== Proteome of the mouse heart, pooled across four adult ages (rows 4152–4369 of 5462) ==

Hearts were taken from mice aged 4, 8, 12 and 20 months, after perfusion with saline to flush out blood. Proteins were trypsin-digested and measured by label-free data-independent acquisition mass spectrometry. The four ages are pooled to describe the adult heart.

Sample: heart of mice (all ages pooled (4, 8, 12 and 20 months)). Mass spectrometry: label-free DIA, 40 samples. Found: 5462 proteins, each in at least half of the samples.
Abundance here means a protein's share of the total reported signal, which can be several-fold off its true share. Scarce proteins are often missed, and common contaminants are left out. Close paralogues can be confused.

Ribosomal L1 domain-containing protein 1 (Rsl1d1)  3.1 ppm
Trafficking protein particle complex subunit 9 (Trappc9)  3.1 ppm
Sodium/potassium-transporting ATPase subunit alpha-3 (Atp1a3)  3.1 ppm
Coagulation factor IX (F9)  3.1 ppm
RNA binding motif protein, X-linked-like-1 (Rbmxl1)  3.1 ppm
Protocadherin 7 (Pcdh7)  3.1 ppm
WD repeat domain phosphoinositide-interacting protein 3 (Wdr45b)  3.1 ppm
NEDD4-like E3 ubiquitin-protein ligase WWP1 (Wwp1)  3.1 ppm
Polyglutamine-binding protein 1 (Pqbp1)  3.1 ppm
Protein SON (Son)  3.1 ppm
Dimethyladenosine transferase 1, mitochondrial (Tfb1m)  3.1 ppm
Alpha-ketoglutarate-dependent dioxygenase FTO (Fto)  3.1 ppm
Sodium/nucleoside cotransporter 2 (Slc28a2)  3.1 ppm
Regulator of microtubule dynamics protein 2 (Rmdn2)  3.1 ppm
RNA-binding protein 12 (Rbm12)  3.1 ppm
Immunity-related GTPase family Q protein (Irgq)  3.1 ppm
Protein transport protein Sec23B (Sec23b)  3.1 ppm
AN1-type zinc finger protein 2B (Zfand2b)  3.1 ppm
Non-lysosomal glucosylceramidase (Gba2)  3.1 ppm
Induced myeloid leukemia cell differentiation protein Mcl-1 homolog (Mcl1)  3.1 ppm
Protein 4.2 (Epb42)  3.1 ppm
Bifunctional methylenetetrahydrofolate dehydrogenase/cyclohydrolase 2, mitochondrial (Mthfd2l)  3.1 ppm
Rootletin (Crocc)  3.1 ppm
Exocyst complex component 4 (Exoc4)  3.1 ppm
Brain-enriched guanylate kinase-associated protein (Begain)  3.1 ppm
Receptor expression-enhancing protein 1 (Reep1)  3.1 ppm
Golgi SNAP receptor complex member 1 (Gosr1)  3.1 ppm
Ubiquitin carboxyl-terminal hydrolase 13 (Usp13)  3.1 ppm
Potassium voltage-gated channel subfamily KQT member 1 (Kcnq1)  3.1 ppm
Apoptosis-stimulating of p53 protein 1 (Ppp1r13b)  3 ppm
Plexin domain-containing protein 2 (Plxdc2)  3 ppm
Sorting nexin-4 (Snx4)  3 ppm
Biogenesis of lysosome-related organelles complex 1 subunit 5 (Bloc1s5)  3 ppm
AKT-interacting protein (Aktip)  3 ppm
Sodium-coupled neutral amino acid transporter 3 (Slc38a3)  3 ppm
GA-binding protein alpha chain (Gabpa)  3 ppm
Alpha-protein kinase 2 (Alpk2)  3 ppm
Nuclear pore complex protein Nup88 (Nup88)  3 ppm
Vacuolar protein sorting-associated protein 51 homolog (Vps51)  3 ppm
Exportin-5 (Xpo5)  3 ppm
Septin-6 (Septin6)  3 ppm
Ras-related GTP-binding protein D (Rragd)  3 ppm
BCL2/adenovirus E1B 19 kDa protein-interacting protein 2 (Bnip2)  3 ppm
Dihydropyrimidinase-related protein 1 (Crmp1)  3 ppm
Nebulin (Neb)  3 ppm
TBC1 domain family member 13 (Tbc1d13)  3 ppm
Hemoglobin subunit epsilon-Y2 (Hbb-y)  3 ppm
RNA-binding protein with multiple splicing 2 (Rbpms2)  3 ppm
Spermatogenesis-defective protein 39 homolog (Vipas39)  3 ppm
Vesicle-associated membrane protein 7 (Vamp7)  3 ppm
Small acidic protein (Smap)  3 ppm
GRB10-interacting GYF protein 2 (Gigyf2)  3 ppm
Translation initiation factor IF-3, mitochondrial (Mtif3)  3 ppm
Complement C1q subcomponent subunit C (C1qc)  3 ppm
Amino acid transporter (Slc1a5)  3 ppm
E3 ubiquitin-protein ligase NHLRC1 (Nhlrc1)  3 ppm
SPARC-related modular calcium-binding protein 2 (Smoc2)  3 ppm
Membralin (Tmem259)  3 ppm
Cholinesterase (Bche)  3 ppm
Importin-9 (Ipo9)  3 ppm
DnaJ homolog subfamily B member 12 (Dnajb12)  3 ppm
Interferon-inducible double-stranded RNA-dependent protein kinase activator A (Prkra)  3 ppm
Ectonucleotide pyrophosphatase/phosphodiesterase family member 3 (Enpp3)  3 ppm
Nuclear factor NF-kappa-B p100 subunit (Nfkb2)  3 ppm
Antiviral innate immune response receptor RIG-I (Rigi)  3 ppm
Cytosolic endo-beta-N-acetylglucosaminidase (Engase)  3 ppm
Tubulin beta-3 chain (Tubb3)  2.9 ppm
WD repeat-containing protein 41 (Wdr41)  2.9 ppm
Disintegrin and metalloproteinase domain-containing protein 9 (Adam9)  2.9 ppm
SUZ RNA-binding domain-containing (Szrd1)  2.9 ppm
Tubulin-specific chaperone cofactor E-like protein (Tbcel)  2.9 ppm
Lipase maturation factor 2 (Lmf2)  2.9 ppm
Elongator complex protein 4 (Elp4)  2.9 ppm
Protein NDRG3 (Ndrg3)  2.9 ppm
Beta-catenin-interacting protein 1 (Ctnnbip1)  2.9 ppm
Protein kinase C epsilon type (Prkce)  2.9 ppm
ADP-ribosylation factor-like protein 2 (Arl2)  2.9 ppm
Zinc finger Ran-binding domain-containing protein 2 (Zranb2)  2.9 ppm
RING finger protein 207 (Rnf207)  2.9 ppm
Neuferricin (Cyb5d2)  2.9 ppm
Rab GTPase-binding effector protein 1 (Rabep1)  2.9 ppm
Uncharacterized protein C15orf61 homolog (Q0VG49)  2.9 ppm
Tetraspanin-7 (Tspan7)  2.9 ppm
GDP-fucose protein O-fucosyltransferase 2 (Pofut2)  2.9 ppm
Endoplasmic reticulum lectin 1 (Erlec1)  2.9 ppm
Pre-mRNA 3'-end-processing factor FIP1 (Fip1l1)  2.9 ppm
Cleavage and polyadenylation specificity factor subunit 7 (Cpsf7)  2.9 ppm
Nucleotide triphosphate diphosphatase NUDT15 (Nudt15)  2.9 ppm
Protein PML (Pml)  2.9 ppm
DNA-directed RNA polymerases I, II, and III subunit RPABC5 (Polr2l)  2.9 ppm
Protein wntless homolog (Wls)  2.9 ppm
Solute carrier family 2, facilitated glucose transporter member 1 (Slc2a1)  2.9 ppm
Exosome RNA helicase MTR4 (Mtrex)  2.9 ppm
Properdin (Cfp)  2.9 ppm
Autophagy-related protein 13 (Atg13)  2.9 ppm
CCR4-NOT transcription complex subunit 1 (Cnot1)  2.9 ppm
Inositol polyphosphate 5-phosphatase K (Inpp5k)  2.8 ppm
Mitotic-spindle organizing protein 1 (Mzt1)  2.8 ppm
CCR4-NOT transcription complex subunit 9 (Cnot9)  2.8 ppm
Beta-1,4-glucuronyltransferase 1 (B4gat1)  2.8 ppm
Cubilin (Cubn)  2.8 ppm
COMM domain-containing protein 2 (Commd2)  2.8 ppm
Ectonucleoside triphosphate diphosphohydrolase 5 (Entpd5)  2.8 ppm
COMM domain-containing protein 4 (Commd4)  2.8 ppm
SWI/SNF-related matrix-associated actin-dependent regulator of chromatin subfamily A member 2 (Smarca2)  2.8 ppm
Exocyst complex component 1 (Exoc1)  2.8 ppm
Elongator complex protein 3 (Elp3)  2.8 ppm
Synaptosomal-associated protein 47 (Snap47)  2.8 ppm
H-2 class II histocompatibility antigen gamma chain (Cd74)  2.8 ppm
ATP-binding cassette sub-family A member 13 (Abca13)  2.8 ppm
Protein HEG homolog 1 (Heg1)  2.8 ppm
GPI-anchor transamidase (Pigk)  2.8 ppm
DnaJ heat shock protein family (Hsp40) member C13 (Dnajc13)  2.8 ppm
Dynein axonemal heavy chain 17 (Dnah17)  2.8 ppm
Aldehyde dehydrogenase, cytosolic 1 (Aldh1a7)  2.8 ppm
Retinoid-binding protein 7 (Rbp7)  2.8 ppm
Trafficking protein particle complex subunit 11 (Trappc11)  2.8 ppm
Testis-expressed protein 264 homolog (Tex264)  2.8 ppm
3-phosphoinositide-dependent protein kinase 1 (Pdpk1)  2.8 ppm
Nuclear pore complex protein Nup160 (Nup160)  2.8 ppm
Complement component C6 (C6)  2.8 ppm
Rab5 GDP/GTP exchange factor (Rabgef1)  2.8 ppm
Major urinary protein 20 (Mup20)  2.8 ppm
Syntaxin-2 (Stx2)  2.8 ppm
Dual specificity protein phosphatase 22 (Dusp22)  2.8 ppm
Lysophospholipase-like protein 1 (Lyplal1)  2.8 ppm
Nuclear receptor coactivator 5 (Ncoa5)  2.8 ppm
Y-box-binding protein 2 (Ybx2)  2.8 ppm
Ankyrin repeat domain-containing protein 13A (Ankrd13a)  2.8 ppm
Glucosamine 6-phosphate N-acetyltransferase (Gnpnat1)  2.8 ppm
E3 ubiquitin-protein ligase Praja-2 (Pja2)  2.8 ppm
All-trans-retinol 13,14-reductase (Retsat)  2.8 ppm
Dual E2 ubiquitin-conjugating enzyme/E3 ubiquitin-protein ligase BIRC6 (Birc6)  2.8 ppm
2-(3-amino-3-carboxypropyl)histidine synthase subunit 2 (Dph2)  2.8 ppm
GTP-binding protein (Ifi47)  2.7 ppm
Dipeptidyl peptidase 2 (Dpp7)  2.7 ppm
Ephrin type-A receptor 5 (Epha5)  2.7 ppm
EH domain-binding protein 1 (Ehbp1)  2.7 ppm
Protein NipSnap homolog 1 (Nipsnap1)  2.7 ppm
Carboxypeptidase B2 (Cpb2)  2.7 ppm
Nucleolar protein 16 (Nop16)  2.7 ppm
E3 ubiquitin-protein ligase TRIM32 (Trim32)  2.7 ppm
Dysbindin (Dtnbp1)  2.7 ppm
Serine/threonine-protein phosphatase 2A 56 kDa regulatory subunit beta isoform (Ppp2r5b)  2.7 ppm
Complement C1q subcomponent subunit B (C1qb)  2.7 ppm
WD repeat-containing protein 44 (Wdr44)  2.7 ppm
Transforming acidic coiled-coil-containing protein 1 (Tacc1)  2.7 ppm
Translocation protein SEC63 homolog (Sec63)  2.7 ppm
STE20-related kinase adapter protein beta (Stradb)  2.7 ppm
Caskin-2 (Caskin2)  2.7 ppm
Ubiquitin-conjugating enzyme E2 D1 (Ube2d1)  2.7 ppm
Zinc finger CCCH domain-containing protein 18 (Zc3h18)  2.7 ppm
Sphingosine kinase 2 (Sphk2)  2.7 ppm
Long-chain fatty acid transport protein 4 (Slc27a4)  2.7 ppm
Tectonin beta-propeller repeat-containing protein 1 (Tecpr1)  2.7 ppm
NF-kappa-B inhibitor-interacting Ras-like protein 2 (Nkiras2)  2.7 ppm
Homer protein homolog 2 (Homer2)  2.7 ppm
Large ribosomal subunit protein bL33m (Mrpl33)  2.7 ppm
VPS35 endosomal protein-sorting factor-like (Vps35l)  2.7 ppm
Trafficking protein particle complex subunit 5 (Trappc5)  2.7 ppm
Immunoglobulin kappa variable 4-63 (Igkv4-63)  2.7 ppm
EH domain-containing protein 3 (Ehd3)  2.7 ppm
Macrophage galactose N-acetyl-galactosamine specific lectin 2 isoform i (Mgl2)  2.7 ppm
BRCA1-associated protein (Brap)  2.7 ppm
Glycerol-3-phosphate acyltransferase 3 (Gpat3)  2.7 ppm
WD repeat-containing protein 13 (Wdr13)  2.7 ppm
Chitinase-like protein 3 (Chil3)  2.7 ppm
Protein pelota homolog (Pelo)  2.7 ppm
Dihydropyrimidine dehydrogenase [NADP(+)] (Dpyd)  2.7 ppm
Synaptic vesicle membrane protein VAT-1 homolog-like (Vat1l)  2.7 ppm
Myosin-IIIb (Myo3b)  2.7 ppm
Thialysine N-epsilon-acetyltransferase (Sat2)  2.7 ppm
X-ray repair cross-complementing protein 5 (Xrcc5)  2.7 ppm
Ras-related protein Rab-23 (Rab23)  2.7 ppm
Procollagen galactosyltransferase 1 (Colgalt1)  2.7 ppm
Oxysterol-binding protein-related protein 3 (Osbpl3)  2.7 ppm
ADP-ribosyl cyclase/cyclic ADP-ribose hydrolase 2 (Bst1)  2.7 ppm
Fructose-bisphosphate aldolase C (Aldoc)  2.7 ppm
COMM domain-containing protein 5 (Commd5)  2.6 ppm
MAGUK p55 subfamily member 7 (Mpp7)  2.6 ppm
CYFIP-related Rac1 interactor A (Cyria)  2.6 ppm
Autophagy protein 5 (Atg5)  2.6 ppm
Golgi-associated PDZ and coiled-coil motif-containing protein (Gopc)  2.6 ppm
MARCKS-related protein (Marcksl1)  2.6 ppm
F-box only protein 7 (Fbxo7)  2.6 ppm
Family with sequence similarity 98, member C (Fam98c)  2.6 ppm
SRSF protein kinase 3 (Srpk3)  2.6 ppm
Ephrin type-B receptor 2 (Ephb2)  2.6 ppm
WASH complex subunit 2 (Washc2)  2.6 ppm
Pericentrin (Pcnt)  2.6 ppm
Protein LSM14 homolog A (Lsm14a)  2.6 ppm
Adhesion G protein-coupled receptor F5 (Adgrf5)  2.6 ppm
[F-actin]-monooxygenase MICAL3 (Mical3)  2.6 ppm
NEDD8 ultimate buster 1 (Nub1)  2.6 ppm
Plasma membrane calcium-transporting ATPase 2 (Atp2b2)  2.6 ppm
Transducin beta-like protein 2 (Tbl2)  2.6 ppm
3-keto-steroid reductase/17-beta-hydroxysteroid dehydrogenase 7 (Hsd17b7)  2.6 ppm
Phosphatidylinositol 4-phosphate 5-kinase type-1 gamma (Pip5k1c)  2.6 ppm
Complement decay-accelerating factor, GPI-anchored (Cd55)  2.6 ppm
Low-density lipoprotein receptor-related protein 4 (Lrp4)  2.6 ppm
Succinate dehydrogenase assembly factor 4, mitochondrial (Sdhaf4)  2.6 ppm
Integrator complex subunit 12 (Ints12)  2.6 ppm
Cell death regulator Aven (Aven)  2.6 ppm
Maspardin (Spg21)  2.6 ppm
Protein unc-119 homolog B (Unc119b)  2.6 ppm
Hypoxia-inducible factor 1-alpha inhibitor (Hif1an)  2.6 ppm
Immunoglobulin heavy variable V1-18 (Ighv1-18)  2.6 ppm
Uncharacterized protein KIAA2013 (Kiaa2013)  2.6 ppm
Cx9C motif-containing protein 4 (Cmc4)  2.6 ppm
12S rRNA N(4)-cytidine methyltransferase METTL15 (Mettl15)  2.6 ppm
Translation initiation factor eIF2 assembly protein (Cdc123)  2.6 ppm
U4/U6 small nuclear ribonucleoprotein Prp31 (Prpf31)  2.6 ppm
Protein LSM14 homolog B (Lsm14b)  2.6 ppm
Consortin (Cnst)  2.6 ppm
Myosin phosphatase Rho-interacting protein (Mprip)  2.6 ppm
Calcium uptake protein 1, mitochondrial (Micu1)  2.6 ppm
Neprilysin (Mme)  2.6 ppm
ArfGAP with dual PH domains 1 (Adap1)  2.6 ppm